## Cer 16:0;O2/16:0

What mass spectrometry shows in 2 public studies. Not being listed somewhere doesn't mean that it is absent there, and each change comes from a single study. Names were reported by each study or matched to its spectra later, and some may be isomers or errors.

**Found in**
* U2OS cells (Homo sapiens): 1 study
* liver (Mus musculus): 1 study
* brain (Mus musculus): 1 study